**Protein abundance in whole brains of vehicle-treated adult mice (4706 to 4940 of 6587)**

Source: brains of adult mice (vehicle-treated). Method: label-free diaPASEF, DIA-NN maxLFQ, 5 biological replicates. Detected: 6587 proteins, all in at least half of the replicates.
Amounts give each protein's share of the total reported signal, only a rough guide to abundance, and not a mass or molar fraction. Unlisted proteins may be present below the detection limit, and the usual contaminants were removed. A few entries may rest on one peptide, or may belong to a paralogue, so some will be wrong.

| rank | gene name | accession | protein name | amount (ppm) | seen in |
| --- | --- | --- | --- | --- | --- |
| 4706 | Chd3 | B1AR17 | Chromodomain helicase DNA binding protein 3 | 14 | 5/5 |
| 4707 | Fubp3 | Q3TIX6 | Far upstream element (FUSE) binding protein 3 | 14 | 5/5 |
| 4708 | Znf326 | O88291 | DBIRD complex subunit ZNF326 | 14 | 5/5 |
| 4709 | Flrt2 | Q8BLU0 | Leucine-rich repeat transmembrane protein FLRT2 | 14 | 5/5 |
| 4710 | Jam3 | Q9D8B7 | Junctional adhesion molecule C | 14 | 5/5 |
| 4711 | Sez6 | Q7TSK2 | Seizure protein 6 | 14 | 5/5 |
| 4712 | Eml6 | Q5SQM0 | Echinoderm microtubule-associated protein-like 6 | 14 | 5/5 |
| 4713 | Nacad | Q5SWP3 | NAC-alpha domain-containing protein 1 | 14 | 5/5 |
| 4714 | Dennd4c | A6H8H2 | DENN domain-containing protein 4C | 14 | 5/5 |
| 4715 | Saraf | Q8R3Q0 | Store-operated calcium entry-associated regulatory factor | 14 | 5/5 |
| 4716 | Gns | Q8BFR4 | N-acetylglucosamine-6-sulfatase | 14 | 5/5 |
| 4717 | Ubl3 | Q9Z2M6 | Ubiquitin-like protein 3 | 14 | 5/5 |
| 4718 | Nfkbib | Q60778 | NF-kappa-B inhibitor beta | 14 | 5/5 |
| 4719 | Psmg2 | Q9EST4 | Proteasome assembly chaperone 2 | 14 | 5/5 |
| 4720 | Vcam1 | P29533 | Vascular cell adhesion protein 1 | 14 | 5/5 |
| 4721 | Hhatl | Q9D1G3 | Protein-cysteine N-palmitoyltransferase HHAT-like protein | 14 | 5/5 |
| 4722 | Arid1a | A2BH40 | AT-rich interactive domain-containing protein 1A | 14 | 5/5 |
| 4723 | Mylk3 | Q3UIZ8 | Myosin light chain kinase 3 | 14 | 3/5 |
| 4724 | Robo1 | O89026 | Roundabout homolog 1 | 14 | 5/5 |
| 4725 | Nprl3 | Q8VIJ8 | GATOR1 complex protein NPRL3 | 14 | 5/5 |
| 4726 | Gpaa1 | Q9WTK3 | GPI-anchor transamidase component GPAA1 | 14 | 5/5 |
| 4727 | F13a1 | Q8BH61 | Coagulation factor XIII A chain | 14 | 5/5 |
| 4728 | Kank4 | Q6P9J5 | KN motif and ankyrin repeat domain-containing protein 4 | 14 | 5/5 |
| 4729 | Rbfox1 | Q9JJ43 | RNA binding protein fox-1 homolog 1 | 14 | 5/5 |
| 4730 | Cdhr18 | D3Z1Y0 | Cadherin related family member 18 | 14 | 5/5 |
| 4731 | Synpr | Q8BGN8 | Synaptoporin | 14 | 5/5 |
| 4732 | Foxred1 | Q3TQB2 | FAD-dependent oxidoreductase domain-containing protein 1 | 14 | 5/5 |
| 4733 | Myo1c | Q9WTI7 | Unconventional myosin-Ic | 13 | 5/5 |
| 4734 | Lmnb2 | P21619 | Lamin-B2 | 13 | 5/5 |
| 4735 | Fryl | F8VQ05 | FRY like transcription coactivator | 13 | 5/5 |
| 4736 | Itpk1 | Q8BYN3 | Inositol-tetrakisphosphate 1-kinase | 13 | 5/5 |
| 4737 | Hpf1 | Q8CFE2 | Histone PARylation factor 1 | 13 | 5/5 |
| 4738 | Satb2 | Q8VI24 | DNA-binding protein SATB2 | 13 | 5/5 |
| 4739 | Colgalt1 | Q8K297 | Procollagen galactosyltransferase 1 | 13 | 5/5 |
| 4740 | Dennd6b | Q9D9V7 | Protein DENND6B | 13 | 5/5 |
| 4741 | Ptrh1 | Q8BW00 | Probable peptidyl-tRNA hydrolase | 13 | 5/5 |
| 4742 | Ireb2 | Q811J3 | Iron-responsive element-binding protein 2 | 13 | 5/5 |
| 4743 | Arsg | Q3TYD4 | Arylsulfatase G | 13 | 5/5 |
| 4744 | Srrm3 | Q80WV7 | Serine/arginine repetitive matrix protein 3 | 13 | 5/5 |
| 4745 | Il18 | P70380 | Interleukin-18 | 13 | 5/5 |
| 4746 | Pxk | Q8BX57 | PX domain-containing protein kinase-like protein | 13 | 5/5 |
| 4747 | Psmb10 | O35955 | Proteasome subunit beta type-10 | 13 | 5/5 |
| 4748 | Rangrf | Q9JIB0 | Ran guanine nucleotide release factor | 13 | 5/5 |
| 4749 | Ncbp2as2 | A0A0J9YTR2 | Ncbp2 antisense 2 (head to head) | 13 | 5/5 |
| 4750 | Top1 | Q04750 | DNA topoisomerase 1 | 13 | 5/5 |
| 4751 | Pcbp4 | P57724 | Poly(rC)-binding protein 4 | 13 | 5/5 |
| 4752 | Ubac2 | Q8R1K1 | Ubiquitin-associated domain-containing protein 2 | 13 | 5/5 |
| 4753 | Fhl2 | O70433 | Four and a half LIM domains protein 2 | 13 | 5/5 |
| 4754 | Kctd17 | E0CYQ0 | Potassium channel tetramerisation domain containing 17 | 13 | 5/5 |
| 4755 | Sirt4 | Q8R216 | NAD-dependent protein lipoamidase sirtuin-4, mitochondrial | 13 | 5/5 |
| 4756 | Mrps35 | Q8BJZ4 | Small ribosomal subunit protein mS35 | 13 | 5/5 |
| 4757 | Tbc1d22b | Q80VE5 | TBC1 domain family, member 22B | 13 | 5/5 |
| 4758 | Tprn | A2AI08 | Taperin | 13 | 5/5 |
| 4759 | Psd2 | Q6P1I6 | PH and SEC7 domain-containing protein 2 | 13 | 5/5 |
| 4760 | Prpf40a | Q9R1C7 | Pre-mRNA-processing factor 40 homolog A | 13 | 5/5 |
| 4761 | Alkbh7 | Q9D6Z0 | Alpha-ketoglutarate-dependent dioxygenase alkB homolog 7, mitochondrial | 13 | 5/5 |
| 4762 | Astn2 | Q80Z10 | Astrotactin-2 | 13 | 5/5 |
| 4763 | Dek | Q7TNV0 | Protein DEK | 13 | 5/5 |
| 4764 | Crybb1 | Q9WVJ5 | Beta-crystallin B1 | 13 | 5/5 |
| 4765 | Atp2c1 | Q80XR2 | Calcium-transporting ATPase type 2C member 1 | 13 | 5/5 |
| 4766 | Etfdh | Q921G7 | Electron transfer flavoprotein-ubiquinone oxidoreductase, mitochondrial | 13 | 5/5 |
| 4767 | Tab3 | Q571K4 | TGF-beta-activated kinase 1 and MAP3K7-binding protein 3 | 13 | 5/5 |
| 4768 | Serpina1c | Q00896 | Alpha-1-antitrypsin 1-3 | 13 | 4/5 |
| 4769 | Ubl7 | Q91W67 | Ubiquitin-like protein 7 | 13 | 5/5 |
| 4770 | Snrpb2 | Q9CQI7 | U2 small nuclear ribonucleoprotein B'' | 13 | 5/5 |
| 4771 | Ankrd34b | Q3UUF8 | Ankyrin repeat domain-containing protein 34B | 13 | 5/5 |
| 4772 | Dennd11 | Q3UHG7 | DENN domain-containing protein 11 | 13 | 5/5 |
| 4773 | Speg | Q62407 | Striated muscle-specific serine/threonine-protein kinase | 13 | 5/5 |
| 4774 | Plcd4 | Q8K3R3 | 1-phosphatidylinositol 4,5-bisphosphate phosphodiesterase delta-4 | 13 | 5/5 |
| 4775 | Ranbp10 | Q6VN19 | Ran-binding protein 10 | 13 | 5/5 |
| 4776 | Exosc10 | P56960 | Exosome complex component 10 | 13 | 5/5 |
| 4777 | Srp19 | Q9D7A6 | Signal recognition particle 19 kDa protein | 13 | 5/5 |
| 4778 | Pex19 | Q8VCI5 | Peroxisomal biogenesis factor 19 | 13 | 5/5 |
| 4779 | Rgs9 | O54828 | Regulator of G-protein signaling 9 | 13 | 5/5 |
| 4780 | Cdk5rap3 | Q99LM2 | CDK5 regulatory subunit-associated protein 3 | 13 | 5/5 |
| 4781 | Tmem121b | Q99MX7 | Transmembrane protein 121B | 13 | 5/5 |
| 4782 | Rhot2 | Q8JZN7 | Mitochondrial Rho GTPase 2 | 13 | 5/5 |
| 4783 | Kcnc3 | Q63959 | Voltage-gated potassium channel KCNC3 | 13 | 4/5 |
| 4784 | Hsf1 | P38532 | Heat shock factor protein 1 | 13 | 5/5 |
| 4785 | Mef2d | Q63943 | Myocyte-specific enhancer factor 2D | 13 | 5/5 |
| 4786 | Slc8a3 | S4R2P9 | Sodium/calcium exchanger 3 | 13 | 5/5 |
| 4787 | Gigyf2 | Q6Y7W8 | GRB10-interacting GYF protein 2 | 13 | 5/5 |
| 4788 | Letmd1 | Q924L1 | LETM1 domain-containing protein 1 | 13 | 5/5 |
| 4789 | Lrg1 | Q91XL1 | Leucine-rich HEV glycoprotein | 13 | 5/5 |
| 4790 | Pum2 | Q80U58 | Pumilio homolog 2 | 13 | 5/5 |
| 4791 | Virma | A2AIV2 | Protein virilizer homolog | 13 | 5/5 |
| 4792 | Sltm | Q8CH25 | SAFB-like transcription modulator | 13 | 5/5 |
| 4793 | Des | P31001 | Desmin | 13 | 4/5 |
| 4794 | Emc7 | Q9EP72 | Endoplasmic reticulum membrane protein complex subunit 7 | 13 | 5/5 |
| 4795 | Rabepk | Q8VCH5 | Rab9 effector protein with kelch motifs | 13 | 5/5 |
| 4796 | Pigt | Q8BXQ2 | GPI-anchor transamidase component PIGT | 13 | 5/5 |
| 4797 | Rapgefl1 | Q68EF8 | Rap guanine nucleotide exchange factor-like 1 | 13 | 5/5 |
| 4798 | Pus1 | Q9WU56 | Pseudouridylate synthase 1 homolog | 13 | 5/5 |
| 4799 | Gls2 | Q571F8 | Glutaminase liver isoform, mitochondrial | 13 | 5/5 |
| 4800 | Stag2 | O35638 | Cohesin subunit SA-2 | 13 | 5/5 |
| 4801 | Bbs7 | Q8K2G4 | BBSome complex member BBS7 | 13 | 5/5 |
| 4802 | Rrp12 | Q6P5B0 | RRP12-like protein | 13 | 5/5 |
| 4803 | Tmed3 | Q78IS1 | Transmembrane emp24 domain-containing protein 3 | 13 | 5/5 |
| 4804 | Rab33b | O35963 | Ras-related protein Rab-33B | 13 | 5/5 |
| 4805 | Eeig1 | Q78T81 | Early estrogen-induced gene 1 protein | 13 | 5/5 |
| 4806 | Mtrf1l | Q8BJU9 | Peptide chain release factor 1-like, mitochondrial | 13 | 5/5 |
| 4807 | Rer1 | Q9CQU3 | Protein RER1 | 13 | 5/5 |
| 4808 | Mtnd4 | P03911 | NADH-ubiquinone oxidoreductase chain 4 | 13 | 5/5 |
| 4809 | Ankrd29 | D3YVV3 | Ankyrin repeat domain 29 | 13 | 5/5 |
| 4810 | Pi4kb | Q8BKC8 | Phosphatidylinositol 4-kinase beta | 13 | 5/5 |
| 4811 | Cwc15 | Q9JHS9 | Spliceosome-associated protein CWC15 homolog | 13 | 5/5 |
| 4812 | Zfp429 | Q7M6Y0 | Regulator of sex-limitation 2 | 13 | 3/5 |
| 4813 | Ift81 | O35594 | Intraflagellar transport protein 81 homolog | 13 | 5/5 |
| 4814 | Sfr1 | Q8BP27 | Swi5-dependent recombination DNA repair protein 1 homolog | 13 | 5/5 |
| 4815 | Wdr18 | Q4VBE8 | WD repeat-containing protein 18 | 13 | 5/5 |
| 4816 | Maz | P56671 | Myc-associated zinc finger protein | 13 | 5/5 |
| 4817 | Mrpl28 | Q9D1B9 | Large ribosomal subunit protein bL28m | 13 | 5/5 |
| 4818 | Wnk3 | Q80XP9 | Serine/threonine-protein kinase WNK3 | 13 | 5/5 |
| 4819 | Pde7b | Q9QXQ1 | 3',5'-cyclic-AMP phosphodiesterase 7B | 13 | 5/5 |
| 4820 | Tex264 | E9Q137 | Testis-expressed protein 264 homolog | 13 | 5/5 |
| 4821 | Slc35g2 | D3YVE8 | Solute carrier family 35 member G2 | 13 | 5/5 |
| 4822 | Usp31 | E9Q6Y8 | ubiquitinyl hydrolase 1 | 13 | 5/5 |
| 4823 | Ubtf | P25976 | Nucleolar transcription factor 1 | 13 | 5/5 |
| 4824 | Son | Q9QX47 | Protein SON | 13 | 5/5 |
| 4825 | Tspan14 | Q8QZY6 | Tetraspanin-14 | 13 | 5/5 |
| 4826 | Afg1l | Q3V384 | AFG1-like ATPase | 13 | 5/5 |
| 4827 | Gtf2f2 | Q8R0A0 | General transcription factor IIF subunit 2 | 13 | 5/5 |
| 4828 | St8sia3 | Q64689 | Alpha-N-acetylneuraminate alpha-2,8-sialyltransferase ST8SIA3 | 13 | 5/5 |
| 4829 | Ikbkg | O88522 | NF-kappa-B essential modulator | 13 | 5/5 |
| 4830 | Psme4 | Q5SSW2 | Proteasome activator complex subunit 4 | 13 | 5/5 |
| 4831 | Rusf1 | Q91W34 | RUS family member 1 | 13 | 5/5 |
| 4832 | Pycard | Q9EPB4 | Apoptosis-associated speck-like protein containing a CARD | 13 | 5/5 |
| 4833 | Ppm1k | Q8BXN7 | Protein phosphatase Mn(2+)-dependent 1K | 13 | 5/5 |
| 4834 | Celf1 | P28659 | CUGBP Elav-like family member 1 | 13 | 5/5 |
| 4835 | Kidins220 | E9Q9B7 | Kinase D-interacting substrate of 220 kDa | 13 | 5/5 |
| 4836 | Sec24d | Q6NXL1 | SEC24 homolog D, COPII coat complex component | 13 | 5/5 |
| 4837 | Anapc2 | Q8BZQ7 | Anaphase-promoting complex subunit 2 | 13 | 5/5 |
| 4838 | Ddx59 | Q9DBN9 | Probable ATP-dependent RNA helicase DDX59 | 13 | 5/5 |
| 4839 | Slc6a9 | P28571 | Sodium- and chloride-dependent glycine transporter 1 | 13 | 5/5 |
| 4840 | Prickle2 | Q80Y24 | Prickle-like protein 2 | 13 | 5/5 |
| 4841 | Dnph1 | Q80VJ3 | 5-hydroxymethyl-dUMP N-hydrolase | 13 | 5/5 |
| 4842 | Papola/Papolb | Q61183 | Poly(A) polymerase alpha | 13 | 5/5 |
| 4843 | Slc38a1 | Q8K2P7 | Sodium-coupled neutral amino acid symporter 1 | 13 | 5/5 |
| 4844 | Rassf10 | Q8BL43 | Ras association domain-containing protein 10 | 13 | 3/5 |
| 4845 | Tmem87a | Q8BXN9 | Transmembrane protein 87A | 13 | 5/5 |
| 4846 | Hcls1 | P49710 | Hematopoietic lineage cell-specific protein | 13 | 5/5 |
| 4847 | Ntpcr | Q9CQA9 | Cancer-related nucleoside-triphosphatase homolog | 13 | 5/5 |
| 4848 | Ccdc9 | Q8VC31 | Coiled-coil domain-containing protein 9 | 13 | 5/5 |
| 4849 | Sel1l | Q9Z2G6 | Protein sel-1 homolog 1 | 13 | 5/5 |
| 4850 | Lrrc20 | Q8CI70 | Leucine-rich repeat-containing protein 20 | 13 | 5/5 |
| 4851 | Q91WD4 | Q91WD4 | UPF0415 protein C7orf25 homolog | 13 | 5/5 |
| 4852 | Rsl1d1 | Q8BVY0 | Ribosomal L1 domain-containing protein 1 | 13 | 5/5 |
| 4853 | Mocs2 | Q9Z223 | Molybdopterin synthase catalytic subunit | 13 | 5/5 |
| 4854 | Atg4c | Q811C2 | Cysteine protease ATG4C | 13 | 5/5 |
| 4855 | Exosc9 | Q9JHI7 | Exosome complex component RRP45 | 13 | 5/5 |
| 4856 | Nup37 | Q9CWU9 | Nucleoporin Nup37 | 13 | 5/5 |
| 4857 | Tfcp2 | Q9ERA0 | Alpha-globin transcription factor CP2 | 13 | 5/5 |
| 4858 | Serpinc1 | P32261 | Antithrombin-III | 13 | 5/5 |
| 4859 | Sat2 | Q6P8J2 | Thialysine N-epsilon-acetyltransferase | 13 | 5/5 |
| 4860 | Aagab | Q8R2R3 | Alpha- and gamma-adaptin-binding protein p34 | 12 | 5/5 |
| 4861 | Ankrd13a | Q80UP5 | Ankyrin repeat domain-containing protein 13A | 12 | 5/5 |
| 4862 | Esrra | O08580 | Steroid hormone receptor ERR1 | 12 | 5/5 |
| 4863 | Phka2 | Q8BWJ3 | Phosphorylase b kinase regulatory subunit alpha, liver isoform | 12 | 5/5 |
| 4864 | Nudt19 | P11930 | Acyl-coenzyme A diphosphatase NUDT19 | 12 | 5/5 |
| 4865 | Ppp4r2 | Q0VGB7 | Serine/threonine-protein phosphatase 4 regulatory subunit 2 | 12 | 5/5 |
| 4866 | Gtpbp4 | Q99ME9 | GTP-binding protein 4 | 12 | 5/5 |
| 4867 | Thada | A8C756 | tRNA (32-2'-O)-methyltransferase regulator THADA | 12 | 5/5 |
| 4868 | Golgb1 | E9PVZ8 | Golgin B1 | 12 | 5/5 |
| 4869 | Mapk14 | P47811 | Mitogen-activated protein kinase 14 | 12 | 5/5 |
| 4870 | Bet1 | O35623 | BET1 homolog | 12 | 5/5 |
| 4871 | Fggy | A2AJL3 | FGGY carbohydrate kinase domain-containing protein | 12 | 5/5 |
| 4872 | Agps | Q8C0I1 | Alkyldihydroxyacetonephosphate synthase, peroxisomal | 12 | 5/5 |
| 4873 | Lrrc8b | Q5DU41 | Volume-regulated anion channel subunit LRRC8B | 12 | 5/5 |
| 4874 | Arhgap25 | Q8BYW1 | Rho GTPase-activating protein 25 | 12 | 5/5 |
| 4875 | Mtmr10 | Q7TPM9 | Myotubularin-related protein 10 | 12 | 5/5 |
| 4876 | Macroh2a1 | Q9QZQ8 | Core histone macro-H2A.1 | 12 | 5/5 |
| 4877 | Cdk9 | Q99J95 | Cyclin-dependent kinase 9 | 12 | 5/5 |
| 4878 | Klf13 | Q9JJZ6 | Krueppel-like factor 13 | 12 | 5/5 |
| 4879 | Edc3 | Q8K2D3 | Enhancer of mRNA-decapping protein 3 | 12 | 5/5 |
| 4880 | Nlrx1 | Q3TL44 | NLR family member X1 | 12 | 5/5 |
| 4881 | Cblb | Q3TTA7 | E3 ubiquitin-protein ligase CBL-B | 12 | 5/5 |
| 4882 | Ulk1 | O70405 | Serine/threonine-protein kinase ULK1 | 12 | 5/5 |
| 4883 | Cyhr1 | Q9QXA1 |  | 12 | 5/5 |
| 4884 | Itga6 | Q61739 | Integrin alpha-6 | 12 | 5/5 |
| 4885 | Cnot3 | Q8K0V4 | CCR4-NOT transcription complex subunit 3 | 12 | 5/5 |
| 4886 | Exosc8 | Q9D753 | Exosome complex component RRP43 | 12 | 5/5 |
| 4887 | Crtac1 | Q8R555 | Cartilage acidic protein 1 | 12 | 5/5 |
| 4888 | Dcun1d3 | Q8K0V2 | DCN1-like protein 3 | 12 | 5/5 |
| 4889 | Ift74 | Q8BKE9 | Intraflagellar transport protein 74 homolog | 12 | 5/5 |
| 4890 | Txnl4b | Q8BUH1 | Thioredoxin-like protein 4B | 12 | 5/5 |
| 4891 | Frmd8 | Q3UFK8 | FERM domain-containing protein 8 | 12 | 5/5 |
| 4892 | Adarb1 | Q91ZS8 | Double-stranded RNA-specific editase 1 | 12 | 5/5 |
| 4893 | Coq8a | Q60936 | Atypical kinase COQ8A, mitochondrial | 12 | 5/5 |
| 4894 | Mrps18b | Q99N84 | Small ribosomal subunit protein mS40 | 12 | 5/5 |
| 4895 | Tgm6 | Q8BM11 | Protein-glutamine gamma-glutamyltransferase E | 12 | 5/5 |
| 4896 | Cobl | Q5NBX1 | Protein cordon-bleu | 12 | 5/5 |
| 4897 | Gstm4 | Q8R5I6 | Glutathione S-transferase Mu 4 | 12 | 5/5 |
| 4898 | Ubp1 | Q811S7 | Upstream-binding protein 1 | 12 | 5/5 |
| 4899 | Cacna1a | P97445 | Voltage-dependent P/Q-type calcium channel subunit alpha-1A | 12 | 5/5 |
| 4900 | Hapln3 | Q80WM5 | Hyaluronan and proteoglycan link protein 3 | 12 | 5/5 |
| 4901 | Ankle2 | Q6P1H6 | Ankyrin repeat and LEM domain-containing protein 2 | 12 | 5/5 |
| 4902 | Mrps21 | P58059 | Small ribosomal subunit protein bS21m | 12 | 5/5 |
| 4903 | Eif2ak4 | Q9QZ05 | eIF-2-alpha kinase GCN2 | 12 | 5/5 |
| 4904 | Prelp | Q9JK53 | Prolargin | 12 | 5/5 |
| 4905 | Smg9 | Q9DB90 | Nonsense-mediated mRNA decay factor SMG9 | 12 | 5/5 |
| 4906 | Cacna1c | Q01815 | Voltage-dependent L-type calcium channel subunit alpha-1C | 12 | 5/5 |
| 4907 | Kcna3 | P16390 | Potassium voltage-gated channel subfamily A member 3 | 12 | 5/5 |
| 4908 | Ythdc2 | B2RR83 | 3'-5' RNA helicase YTHDC2 | 12 | 5/5 |
| 4909 | Naglu | O88325 | Alpha-N-acetylglucosaminidase | 12 | 5/5 |
| 4910 | Mtmr3 | Q8K296 | Phosphatidylinositol-3,5-bisphosphate 3-phosphatase MTMR3 | 12 | 5/5 |
| 4911 | Pgm5 | Q8BZF8 | Phosphoglucomutase-like protein 5 | 12 | 5/5 |
| 4912 | Pds5b | Q4VA53 | Sister chromatid cohesion protein PDS5 homolog B | 12 | 5/5 |
| 4913 | Smarcd3 | Q6P9Z1 | SWI/SNF-related matrix-associated actin-dependent regulator of chromatin subfamily D member 3 | 12 | 5/5 |
| 4914 | Mrpl32 | Q9DCI9 | Large ribosomal subunit protein bL32m | 12 | 4/5 |
| 4915 | Anapc7 | Q9WVM3 | Anaphase-promoting complex subunit 7 | 12 | 5/5 |
| 4916 | Serinc5 | Q8BHJ6 | Serine incorporator 5 | 12 | 4/5 |
| 4917 | Uqcrq | Q9CQ69 | Cytochrome b-c1 complex subunit 8 | 12 | 5/5 |
| 4918 | Cast | P51125 | Calpastatin | 12 | 5/5 |
| 4919 | Mlc1 | Q8VHK5 | Membrane protein MLC1 | 12 | 5/5 |
| 4920 | Q9CYI0 | Q9CYI0 | Protein Njmu-R1 | 12 | 5/5 |
| 4921 | Wdr4 | Q9EP82 | tRNA (guanine-N(7)-)-methyltransferase non-catalytic subunit WDR4 | 12 | 5/5 |
| 4922 | Lrrc58 | Q3UGP9 | Leucine-rich repeat-containing protein 58 | 12 | 5/5 |
| 4923 | N4bp1 | Q6A037 | NEDD4-binding protein 1 | 12 | 5/5 |
| 4924 | Tbc1d1 | Q60949 | TBC1 domain family member 1 | 12 | 5/5 |
| 4925 | Itgb5 | O70309 | Integrin beta-5 | 12 | 5/5 |
| 4926 | Crtc2 | Q3U182 | CREB-regulated transcription coactivator 2 | 12 | 5/5 |
| 4927 | Gnpnat1 | Q9JK38 | Glucosamine 6-phosphate N-acetyltransferase | 12 | 5/5 |
| 4928 | Cdh6 | P97326 | Cadherin-6 | 12 | 5/5 |
| 4929 | Abcb6 | Q9DC29 | ATP-binding cassette sub-family B member 6 | 12 | 5/5 |
| 4930 | Dcaf1 | Q80TR8 | DDB1- and CUL4-associated factor 1 | 12 | 5/5 |
| 4931 | Rgs20 | Q9QZB1 | Regulator of G-protein signaling 20 | 12 | 5/5 |
| 4932 | Irak1 | Q62406 | Interleukin-1 receptor-associated kinase 1 | 12 | 5/5 |
| 4933 | Aftph | Q80WT5 | Aftiphilin | 12 | 5/5 |
| 4934 | Nr1d1/Nr1d2 | Q3UV55 | Nuclear receptor subfamily 1 group D member 1 | 12 | 5/5 |
| 4935 | Aldh3b1 | Q80VQ0 | Aldehyde dehydrogenase family 3 member B1 | 12 | 5/5 |
| 4936 | Dpy19l1 | A6X919 | Protein C-mannosyl-transferase DPY19L1 | 12 | 5/5 |
| 4937 | Samm50 | Q8BGH2 | Sorting and assembly machinery component 50 homolog | 12 | 5/5 |
| 4938 | Fbxo44 | Q8BK26 | F-box only protein 44 | 12 | 5/5 |
| 4939 | Atg16l2 | Q6KAU8 | Protein Atg16l2 | 12 | 4/5 |
| 4940 | Cog6 | Q8R3I3 | Conserved oligomeric Golgi complex subunit 6 | 12 | 5/5 |